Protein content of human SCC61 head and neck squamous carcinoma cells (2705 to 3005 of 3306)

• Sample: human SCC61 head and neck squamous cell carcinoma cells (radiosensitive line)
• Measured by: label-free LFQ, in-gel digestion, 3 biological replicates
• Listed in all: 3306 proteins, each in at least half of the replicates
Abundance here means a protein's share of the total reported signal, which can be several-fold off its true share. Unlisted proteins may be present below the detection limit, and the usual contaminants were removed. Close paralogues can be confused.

symbol	accession	description	amount (ppm)	found in
ZC3H8	A0A0C4DGZ1	Zinc finger CCCH domain-containing protein 8	8.7	3/3
RPS6KA3	P51812	Ribosomal protein S6 kinase alpha-3	8.7	3/3
FNDC3B	Q53EP0	Fibronectin type III domain-containing protein 3B	8.7	2/3
MYD88	A0A0A0MS70	Myeloid differentiation primary response protein MyD88	8.7	3/3
MLH1	P40692	DNA mismatch repair protein Mlh1	8.7	2/3
PARP9	Q8IXQ6	Protein mono-ADP-ribosyltransferase PARP9	8.7	3/3
UBR7	Q8N806	Putative E3 ubiquitin-protein ligase UBR7	8.7	3/3
KIF23	H7BYN4	Kinesin-like protein KIF23	8.7	3/3
SELH	A0A087WYP2	Selenoprotein H	8.5	3/3
MVD	P53602	Diphosphomevalonate decarboxylase	8.5	2/3
UBE3A	Q05086	Ubiquitin-protein ligase E3A	8.5	3/3
AAR2	A2A2Q9	Protein AAR2 homolog	8.5	2/3
ENY2	Q9NPA8	Transcription and mRNA export factor ENY2	8.5	3/3
CDCA8	Q53HL2	Borealin	8.5	3/3
FERMT1	Q9BQL6	Fermitin family homolog 1	8.5	2/3
CERT1	Q9Y5P4	Ceramide transfer protein	8.5	3/3
ATP6V1H	G3V126	V-type proton ATPase subunit H	8.5	3/3
C1orf122	Q6ZSJ8	Uncharacterized protein C1orf122	8.4	3/3
NOL3	H3BM67	Nucleolar protein 3	8.4	3/3
CDC42EP3	C9JEZ4	Cdc42 effector protein 3	8.4	2/3
IMMT	Q16891	MICOS complex subunit MIC60	8.4	3/3
MRPS30	A0A087WV52	28S ribosomal protein S30, mitochondrial	8.4	3/3
C19orf53	Q9UNZ5	Leydig cell tumor 10 kDa protein homolog	8.4	3/3
RHEB	C9J931	GTP-binding protein Rheb	8.4	2/3
MEPCE	Q7L2J0	7SK snRNA methylphosphate capping enzyme	8.4	3/3
RNF40	H3BP71	E3 ubiquitin-protein ligase BRE1B	8.3	3/3
UBE2L6	O14933	Ubiquitin/ISG15-conjugating enzyme E2 L6	8.3	3/3
GPHN	F5H039	Gephyrin	8.3	2/3
MRPL55	Q7Z7F7	Large ribosomal subunit protein mL55	8.3	3/3
SCAF4	O95104	SR-related and CTD-associated factor 4	8.3	2/3
NDUFV1	B4DE93	NADH dehydrogenase [ubiquinone] flavoprotein 1, mitochondrial	8.3	2/3
LDLR	J3KMZ9	Low-density lipoprotein receptor	8.3	3/3
NUP85	J3QL54	Nuclear pore complex protein Nup85	8.3	3/3
CLIP2	Q9UDT6	CAP-Gly domain-containing linker protein 2	8.3	3/3
NUP35	Q8NFH5	Nucleoporin NUP35	8.3	3/3
EMC6	Q9BV81	ER membrane protein complex subunit 6	8.2	2/3
YME1L1	Q96TA2	ATP-dependent zinc metalloprotease YME1L1	8.2	2/3
DDX41	J3KNN5	Probable ATP-dependent RNA helicase DDX41	8.2	3/3
TACC3	Q9Y6A5	Transforming acidic coiled-coil-containing protein 3	8.2	3/3
ATP2B1	P20020	Plasma membrane calcium-transporting ATPase 1	8.2	2/3
PALS1	Q8N3R9	Protein PALS1	8.2	3/3
RPP30	P78346	Ribonuclease P protein subunit p30	8.1	2/3
NUPL1	Q5JRG1	Nucleoporin p58/p45	8.1	2/3
SCO1	O75880	Protein SCO1 homolog, mitochondrial	8.1	2/3
DDX51	Q8N8A6	ATP-dependent RNA helicase DDX51	8.1	2/3
NEMF	G3V5V3	Nuclear export mediator factor NEMF	8.1	3/3
NAPG	Q99747	Gamma-soluble NSF attachment protein	8.1	2/3
EBAG9	E9PJ40	Receptor-binding cancer antigen expressed on SiSo cells	8.1	3/3
SNAPIN	O95295	SNARE-associated protein Snapin	8.1	2/3
COA3	Q9Y2R0	Cytochrome c oxidase assembly factor 3 homolog, mitochondrial	8.1	2/3
VCPIP1	Q96JH7	Deubiquitinating protein VCPIP1	8.1	3/3
BRD2	U3KQA6	Bromodomain-containing protein 2	8.1	3/3
SOWAHC	Q53LP3	Ankyrin repeat domain-containing protein SOWAHC	8.1	3/3
DBI	B8ZWD1	Acyl-CoA-binding protein	8.1	2/3
MRPL50	Q8N5N7	Large ribosomal subunit protein mL50	8	2/3
RICTOR	Q6R327	Rapamycin-insensitive companion of mTOR	8	3/3
YIPF5	Q969M3	Protein YIPF5	8	2/3
PACS1	Q6VY07	Phosphofurin acidic cluster sorting protein 1	8	2/3
MAN2A1	Q16706	Alpha-mannosidase 2	8	3/3
WAPL	Q7Z5K2	Wings apart-like protein homolog	8	3/3
ALKBH5	Q6P6C2	RNA demethylase ALKBH5	7.9	3/3
FIS1	Q9Y3D6	Mitochondrial fission 1 protein	7.9	3/3
TBC1D5	C9J3F6	TBC1 domain family member 5	7.9	3/3
IRF3	M0R205	Interferon regulatory factor 3	7.9	3/3
NF1	P21359	Neurofibromin	7.8	3/3
HK1	P19367	Hexokinase-1	7.8	2/3
MTRR	Q9UBK8	Methionine synthase reductase	7.8	2/3
ST14	Q9Y5Y6	Suppressor of tumorigenicity 14 protein	7.8	3/3
SEC24B	O95487	Protein transport protein Sec24B	7.8	3/3
SSH3	Q8TE77	Protein phosphatase Slingshot homolog 3	7.8	3/3
EARS2	H3BTB7	Probable glutamate--tRNA ligase, mitochondrial	7.7	3/3
STAT2	P52630	Signal transducer and activator of transcription 2	7.7	3/3
PHLDB2	E9PGF6	Pleckstrin homology-like domain family B member 2	7.7	3/3
UHRF1	A0A087WVR3	E3 ubiquitin-protein ligase UHRF1	7.7	3/3
TRMT2B	Q96GJ1	tRNA (uracil-5-)-methyltransferase homolog B	7.7	3/3
CYBA	P13498	Cytochrome b-245 light chain	7.7	2/3
NOB1	Q9ULX3	RNA-binding protein NOB1	7.7	3/3
SPTLC2	O15270	Serine palmitoyltransferase 2	7.7	3/3
HSPE1-MOB4	S4R3N1	MOB-like protein phocein	7.7	3/3
WDR33	Q9C0J8	pre-mRNA 3' end processing protein WDR33	7.7	3/3
CACUL1	Q86Y37	CDK2-associated and cullin domain-containing protein 1	7.7	3/3
PIK3R4	Q99570	Phosphoinositide 3-kinase regulatory subunit 4	7.7	3/3
SKP2	A0A0A0MTL5	S-phase kinase-associated protein 2	7.7	3/3
ITGA5	P08648	Integrin alpha-5	7.7	2/3
DNAJC3	Q13217	DnaJ homolog subfamily C member 3	7.6	3/3
CDC123	O75794	Translation initiation factor eIF2 assembly protein	7.6	3/3
TACC1	E7EVI4	Transforming acidic coiled-coil-containing protein 1	7.6	3/3
TFCP2	Q12800	Alpha-globin transcription factor CP2	7.6	3/3
ANKLE2	Q86XL3	Ankyrin repeat and LEM domain-containing protein 2	7.6	3/3
P3H1	Q32P28	Prolyl 3-hydroxylase 1	7.6	3/3
BOD1L1	Q8NFC6	Biorientation of chromosomes in cell division protein 1-like 1	7.6	3/3
C1orf52	Q8N6N3	UPF0690 protein C1orf52	7.5	3/3
TCEB3	A0A024RAC6	Transcription elongation factor B polypeptide 3	7.5	3/3
EPN1	Q9Y6I3	Epsin-1	7.5	3/3
CAPS	Q13938	Calcyphosin	7.5	2/3
ZWINT	O95229	Outer kinetochore KNL1 complex subunit ZWINT	7.5	2/3
MRPS18A	Q5QPA5	28S ribosomal protein S18a, mitochondrial	7.5	3/3
IFIT2	A0A087X279	Interferon-induced protein with tetratricopeptide repeats 2	7.5	3/3
RABGAP1	Q9Y3P9	Rab GTPase-activating protein 1	7.4	3/3
NHSL3	Q9P206	NHS-like protein 3	7.4	2/3
FAM207A	C9JJU7	Protein FAM207A	7.4	2/3
RNASEH2C	H0YEF3	Ribonuclease H2 subunit C	7.4	3/3
TRIM56	Q9BRZ2	E3 ubiquitin-protein ligase TRIM56	7.4	2/3
TIMMDC1	C9JU35	Complex I assembly factor TIMMDC1, mitochondrial	7.4	2/3
MMTAG2	Q9BU76	Multiple myeloma tumor-associated protein 2	7.4	3/3
DCK	D6RFG8	Deoxycytidine kinase	7.4	3/3
TAX1BP1	B8ZZD4	Tax1-binding protein 1	7.4	3/3
GM2A	P17900	Ganglioside GM2 activator	7.4	3/3
RGS10	O43665	Regulator of G-protein signaling 10	7.3	3/3
EFNB2	P52799	Ephrin-B2	7.3	3/3
IL1A	P01583	Interleukin-1 alpha	7.3	3/3
CENPF	P49454	Centromere protein F	7.3	3/3
RAB4A	P20338	Ras-related protein Rab-4A	7.3	3/3
TIA1	C9JTN7	Nucleolysin TIA-1 isoform p40	7.3	3/3
FLOT1	O75955	Flotillin-1	7.3	3/3
RAB32	Q13637	Ras-related protein Rab-32	7.2	3/3
VPS33B	Q9H267	Vacuolar protein sorting-associated protein 33B	7.2	3/3
KYAT3	Q6YP21	Kynurenine--oxoglutarate transaminase 3	7.2	2/3
NT5DC1	Q5TFE4	5'-nucleotidase domain-containing protein 1	7.2	2/3
STK24	H0Y630	Serine/threonine-protein kinase 24	7.2	3/3
CASP7	A0A0A0MRL7	Caspase-7	7.2	2/3
RCC1L	Q96I51	RCC1-like G exchanging factor-like protein	7.2	3/3
ISOC2	K7ENV7	Isochorismatase domain-containing protein 2, mitochondrial	7.2	3/3
DCBLD2	Q96PD2	Discoidin, CUB and LCCL domain-containing protein 2	7.2	3/3
DPY30	Q9C005	Protein dpy-30 homolog	7.2	3/3
ARMC6	Q6NXE6	Armadillo repeat-containing protein 6	7.1	3/3
CWC22	B7WP74	Pre-mRNA-splicing factor CWC22 homolog	7.1	3/3
ISYNA1	Q9NPH2	Inositol-3-phosphate synthase 1	7.1	2/3
PHAX	Q9H814	Phosphorylated adapter RNA export protein	7.1	3/3
MICU2	Q8IYU8	Calcium uptake protein 2, mitochondrial	7.1	2/3
C20orf27	H7BYU9	UPF0687 protein C20orf27	7.1	3/3
GLYAT	A8MVZ6	Protein bicaudal D homolog 1	7.1	3/3
SCRN2	J3QL71	Secernin-2	7.1	2/3
IQGAP3	F2Z2E2	Ras GTPase-activating-like protein IQGAP3	7	2/3
AAAS	Q9NRG9	Aladin	7	3/3
COPG2	Q9UBF2	Coatomer subunit gamma-2	7	3/3
HYPK	Q9NX55	Huntingtin-interacting protein K	7	3/3
MRPS18C	Q9Y3D5	Small ribosomal subunit protein bS18m	7	3/3
GOSR2	E7EQ34	Golgi SNAP receptor complex member 2	7	3/3
SEP15	A0A087X1G7	15 kDa selenoprotein	7	3/3
FOSL2	P15408	Fos-related antigen 2	7	3/3
CHD1	O14646	Chromodomain-helicase-DNA-binding protein 1	6.9	3/3
MAGED2	Q5H909	Melanoma-associated antigen D2	6.9	2/3
CCDC115	B8ZZ99	Coiled-coil domain-containing protein 115	6.9	3/3
MRPL27	D6RAN8	39S ribosomal protein L27, mitochondrial	6.9	3/3
MBP	J3QQK6	Myelin basic protein	6.9	3/3
MPHOSPH10	O00566	U3 small nucleolar ribonucleoprotein protein MPP10	6.9	2/3
EEFSEC	P57772	Selenocysteine-specific elongation factor	6.9	3/3
C9orf40	Q8IXQ3	Uncharacterized protein C9orf40	6.9	3/3
DUSP23	Q9BVJ7	Dual specificity protein phosphatase 23	6.8	3/3
TCF25	H3BTU3	Transcription factor 25	6.8	2/3
SPC25	Q9HBM1	Kinetochore protein Spc25	6.8	3/3
HRAS	P01112	GTPase HRas	6.8	3/3
HDHD3	Q9BSH5	Haloacid dehalogenase-like hydrolase domain-containing protein 3	6.8	3/3
PPIE	Q9UNP9	Peptidyl-prolyl cis-trans isomerase E	6.8	3/3
RO60	P10155	RNA-binding protein RO60	6.8	3/3
PKP1	A0A087WYY6	Plakophilin-1	6.7	2/3
ANKRD17	H0YM23	Ankyrin repeat domain-containing protein 17	6.7	3/3
RIOX2	Q8IUF8	Ribosomal oxygenase 2	6.7	3/3
LCLAT1	Q6UWP7	Lysocardiolipin acyltransferase 1	6.7	2/3
UQCRQ	O14949	Cytochrome b-c1 complex subunit 8	6.7	3/3
KTI12	Q96EK9	Protein KTI12 homolog	6.7	3/3
SMAP1	A0A087X1X9	Stromal membrane-associated protein 1	6.7	2/3
STRIP1	Q5VSL9	Striatin-interacting protein 1	6.7	3/3
SLC44A1	Q8WWI5	Choline transporter-like protein 1	6.7	3/3
SMG9	Q9H0W8	Nonsense-mediated mRNA decay factor SMG9	6.7	3/3
CRNKL1	Q5JY65	Crooked neck-like protein 1	6.6	3/3
RRS1	Q15050	Ribosome biogenesis regulatory protein homolog	6.6	2/3
GTPBP10	A4D1E9	GTP-binding protein 10	6.6	2/3
NUDT9	Q9BW91	ADP-ribose pyrophosphatase, mitochondrial	6.6	3/3
ACOT11	Q8WXI4	Acyl-coenzyme A thioesterase 11	6.6	2/3
DPP9	M0R2A8	Dipeptidyl peptidase 9	6.5	2/3
TOMM22	Q9NS69	Mitochondrial import receptor subunit TOM22 homolog	6.5	3/3
RAB38	P57729	Ras-related protein Rab-38	6.5	3/3
PARP4	Q9UKK3	Protein mono-ADP-ribosyltransferase PARP4	6.5	3/3
LLGL1	A0A087WW77	Lethal(2) giant larvae protein homolog 1	6.5	2/3
COL7A1	Q02388	Collagen alpha-1(VII) chain	6.5	2/3
ANKRD2	Q9GZV1	Ankyrin repeat domain-containing protein 2	6.4	2/3
IFIT5	Q13325	Interferon-induced protein with tetratricopeptide repeats 5	6.4	3/3
GDE1	Q9NZC3	Glycerophosphodiester phosphodiesterase 1	6.4	3/3
CCDC53	F5GWI9	WASH complex subunit CCDC53	6.4	3/3
PGM2L1	Q6PCE3	Glucose 1,6-bisphosphate synthase	6.4	3/3
CTSH	A0A087X0D5	Pro-cathepsin H	6.4	3/3
ELP4	G5E9D4	Elongator complex protein 4	6.4	3/3
CAV2	P51636	Caveolin-2	6.4	3/3
STX3	A0A0C4DGE4	Syntaxin-3	6.3	3/3
NDUFS8	E9PKH6	NADH dehydrogenase [ubiquinone] iron-sulfur protein 8, mitochondrial	6.3	3/3
CHID1	Q9BWS9	Chitinase domain-containing protein 1	6.2	3/3
NUP54	Q7Z3B4	Nucleoporin p54	6.2	3/3
ARHGEF7	B1ALK7	Rho guanine nucleotide exchange factor 7	6.2	3/3
KIAA1524	A0A087X211	Protein CIP2A	6.2	2/3
CRYZL1	C9JQD0	Quinone oxidoreductase-like protein 1	6.2	3/3
BMS1	Q14692	Ribosome biogenesis protein BMS1 homolog	6.2	2/3
MRPS28	Q9Y2Q9	Small ribosomal subunit protein bS1m	6.2	3/3
PEX11B	O96011	Peroxisomal membrane protein 11B	6.2	3/3
USP47	Q96K76	Ubiquitin carboxyl-terminal hydrolase 47	6.2	3/3
KRR1	Q13601	KRR1 small subunit processome component homolog	6.2	2/3
ASL	P04424	Argininosuccinate lyase	6.2	2/3
HEATR5B	Q9P2D3	HEAT repeat-containing protein 5B	6.1	3/3
COMMD3	H0Y4W0	COMM domain-containing protein 3	6.1	3/3
PAPOLA	G3XAH6	Poly(A) polymerase alpha	6.1	2/3
POLR2B	C9J2Y9	DNA-directed RNA polymerase	6.1	2/3
DOCK6	Q96HP0	Dedicator of cytokinesis protein 6	6.1	2/3
MGLL	H7C4E0	Monoglyceride lipase	6.1	2/3
S100A9	P06702	Protein S100-A9	6.1	3/3
ADGRE5	P48960	Adhesion G protein-coupled receptor E5	6.1	3/3
RABGGTA	Q92696	Geranylgeranyl transferase type-2 subunit alpha	6.1	3/3
PISD	B1AKM8	Phosphatidylserine decarboxylase proenzyme	6	2/3
NDUFA8	P51970	NADH dehydrogenase [ubiquinone] 1 alpha subcomplex subunit 8	6	3/3
CDKN2AIP	Q9NXV6	CDKN2A-interacting protein	6	3/3
BNIP1	Q12981	Vesicle transport protein SEC20	6	2/3
SHC1	P29353	SHC-transforming protein 1	6	3/3
RBMX2	A0A087WUI1	RNA-binding motif protein, X-linked 2	6	3/3
IRAK1	D3YTB5	Interleukin-1 receptor-associated kinase 1	6	2/3
GSK3A	A8MT37	Glycogen synthase kinase-3 alpha	6	3/3
SCLT1	Q96NL6	Sodium channel and clathrin linker 1	6	3/3
MOCOS	Q96EN8	Molybdenum cofactor sulfurase	6	3/3
WDR18	U3KQC1	WD repeat-containing protein 18	6	2/3
KIAA1033	A0A087X256	WASH complex subunit 7	6	3/3
TOE1	Q96GM8	Target of EGR1 protein 1	6	3/3
ARL2	P36404	ADP-ribosylation factor-like protein 2	6	2/3
SETD7	D6RJA0	Histone-lysine N-methyltransferase SETD7	6	3/3
GID8	Q9NWU2	Glucose-induced degradation protein 8 homolog	6	2/3
TRADD	Q15628	Tumor necrosis factor receptor type 1-associated DEATH domain protein	5.9	3/3
GPR56	H3BRH0	G-protein coupled receptor 56	5.9	2/3
IGFBP6	P24592	Insulin-like growth factor-binding protein 6	5.9	3/3
DNAJC10	Q8IXB1	DnaJ homolog subfamily C member 10	5.9	2/3
MOCS3	O95396	Adenylyltransferase and sulfurtransferase MOCS3	5.9	3/3
GLT8D1	C9J880	Glycosyltransferase 8 domain-containing protein 1	5.9	2/3
UBR2	Q8IWV8	E3 ubiquitin-protein ligase UBR2	5.9	3/3
GNL3L	Q9NVN8	Guanine nucleotide-binding protein-like 3-like protein	5.9	3/3
CLASP2	E3W994	CLIP-associating protein 2	5.9	3/3
ARHGEF2	V9GYM8	Rho guanine nucleotide exchange factor 2	5.8	2/3
RETSAT	H7C3J0	All-trans-retinol 13,14-reductase	5.8	3/3
ATP7B	F5H562	Copper-transporting ATPase 2	5.8	2/3
STAM	Q92783	Signal transducing adapter molecule 1	5.8	3/3
ACAP2	A0A087X1H5	Arf-GAP with coiled-coil, ANK repeat and PH domain-containing protein 2	5.8	3/3
DIAPH3	Q9NSV4	Protein diaphanous homolog 3	5.8	2/3
STAP2	M0R2W4	Signal-transducing adaptor protein 2	5.8	3/3
PPP2R5C	H0YJ75	Serine/threonine-protein phosphatase 2A 56 kDa regulatory subunit gamma isoform	5.7	2/3
SEPT10	E7EW69	Septin-10	5.7	3/3
THADA	Q6YHU6	tRNA (32-2'-O)-methyltransferase regulator THADA	5.7	2/3
ARHGEF5	Q12774	Rho guanine nucleotide exchange factor 5	5.7	3/3
OXSM	Q9NWU1	3-oxoacyl-[acyl-carrier-protein] synthase, mitochondrial	5.7	2/3
PRRC2B	Q5JSZ5	Protein PRRC2B	5.7	2/3
HIST1H4F	J3KNC0	Transcription initiation factor IIA subunit 1	5.7	3/3
TBCD	J3KR97	Tubulin-specific chaperone D	5.7	3/3
OTUD4	Q01804	OTU domain-containing protein 4	5.7	3/3
PPHLN1	F8WF16	Periphilin-1	5.7	3/3
WDR4	P57081	tRNA (guanine-N(7)-)-methyltransferase non-catalytic subunit WDR4	5.6	2/3
DCP1A	Q9NPI6	mRNA-decapping enzyme 1A	5.6	3/3
LGALS8	B1ANM0	Galectin	5.6	3/3
AKR1D1	P51857	Aldo-keto reductase family 1 member D1	5.6	3/3
KNSTRN	V9GY01	Small kinetochore-associated protein	5.6	2/3
CEBPZ	A0A087X1N2	CCAAT/enhancer-binding protein zeta	5.6	3/3
GFER	P55789	FAD-linked sulfhydryl oxidase ALR	5.5	3/3
RBBP6	Q7Z6E9	E3 ubiquitin-protein ligase RBBP6	5.5	3/3
BCL9L	A0A087WZX0	B-cell CLL/lymphoma 9-like protein	5.5	2/3
CROT	C9J3D7	Peroxisomal carnitine O-octanoyltransferase	5.5	3/3
SPRYD7	Q5W111	SPRY domain-containing protein 7	5.5	3/3
RDH13	Q8NBN7	Retinol dehydrogenase 13	5.5	3/3
NDUFA5	A0A087X1G1	NADH dehydrogenase [ubiquinone] 1 alpha subcomplex subunit 5	5.4	2/3
MPI	H3BMZ9	Mannose-6-phosphate isomerase	5.4	2/3
MECR	Q9BV79	Enoyl-[acyl-carrier-protein] reductase, mitochondrial	5.4	3/3
EIF4E2	C9JEL3	Eukaryotic translation initiation factor 4E type 2	5.4	2/3
AMPD2	Q01433	AMP deaminase 2	5.4	2/3
EGLN1	Q9GZT9	Egl nine homolog 1	5.3	3/3
CHAC2	Q8WUX2	Glutathione-specific gamma-glutamylcyclotransferase 2	5.3	3/3
LRRC1	Q9BTT6	Leucine-rich repeat-containing protein 1	5.3	3/3
SH3BP4	Q9P0V3	SH3 domain-binding protein 4	5.3	2/3
SBNO1	A3KN83	Protein strawberry notch homolog 1	5.3	2/3
RABL3	C9JXM3	Rab-like protein 3	5.3	3/3
PSMG4	D6RB92	Proteasome assembly chaperone 4	5.3	2/3
MKNK1	E9PJH1	MAP kinase-interacting serine/threonine-protein kinase 1	5.3	3/3
FYB	D6RFJ5	FYN-binding protein	5.3	3/3
CCNH	P51946	Cyclin-H	5.3	3/3
PPCDC	Q96CD2	Phosphopantothenoylcysteine decarboxylase	5.3	3/3
HIKESHI	Q53FT3	Protein Hikeshi	5.3	2/3
CXorf38	Q8TB03	Uncharacterized protein CXorf38	5.2	3/3
CDCP1	Q9H5V8	CUB domain-containing protein 1	5.2	2/3
ILVBL	A1L0T0	2-hydroxyacyl-CoA lyase 2	5.2	2/3
CDK4	P11802	Cyclin-dependent kinase 4	5.2	3/3
MGAT1	P26572	Alpha-1,3-mannosyl-glycoprotein 2-beta-N-acetylglucosaminyltransferase	5.2	3/3
C5orf22	Q49AR2	UPF0489 protein C5orf22	5.2	3/3
GRWD1	Q9BQ67	Glutamate-rich WD repeat-containing protein 1	5.2	2/3
PI4K2A	Q9BTU6	Phosphatidylinositol 4-kinase type 2-alpha	5.1	2/3
HPGD	E9PD69	15-hydroxyprostaglandin dehydrogenase	5.1	2/3
PTDSS1	P48651	Phosphatidylserine synthase 1	5.1	3/3
EXOSC7	Q15024	Exosome complex component RRP42	5.1	2/3
TXN2	Q99757	Thioredoxin, mitochondrial	5.1	2/3
RASA1	E9PGC0	Ras GTPase-activating protein 1	5.1	2/3
RIOK1	Q9BRS2	Serine/threonine-protein kinase RIO1	5.1	2/3
DHX57	Q6P158	Putative ATP-dependent RNA helicase DHX57	5.1	2/3
SUMO3	A8MUA9	Small ubiquitin-related modifier 3	5.1	2/3
ASPSCR1	Q9BZE9	Tether containing UBX domain for GLUT4	5	2/3
UBE4B	O95155	Ubiquitin conjugation factor E4 B	5	3/3
UBA52	P62987	Ubiquitin-ribosomal protein eL40 fusion protein	5	3/3
XRCC4	Q13426	DNA repair protein XRCC4	5	3/3
C2orf43	B5MDU6	UPF0554 protein C2orf43	5	3/3
UBAC2	X6R5E5	Ubiquitin-associated domain-containing protein 2	5	2/3
MRPL22	E7ESL0	39S ribosomal protein L22, mitochondrial	5	2/3